Compounds identified in 1% fat cow's milk (Bos taurus) by LC-MS/MS

Low-fat (1%) fluid cow's milk was extracted with ethanol and profiled by reversed-phase LC-MS/MS in positive ion mode. Compounds were named by matching fragment spectra against reference libraries, so only a few well-matched molecules appear.

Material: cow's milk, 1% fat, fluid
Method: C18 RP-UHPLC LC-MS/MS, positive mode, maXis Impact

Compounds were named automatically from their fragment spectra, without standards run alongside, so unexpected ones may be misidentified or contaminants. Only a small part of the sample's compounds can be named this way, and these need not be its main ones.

Glycerophosphocholine; Lumichrome; N6-Threonylcarbamoyladenosine; Pantothenic acid; Riboflavin; Tryptophan.

Riboflavin and pantothenic acid are B vitamins that occur naturally in milk. Lumichrome forms when riboflavin is exposed to light, and glycerophosphocholine is a common water-soluble choline compound in milk.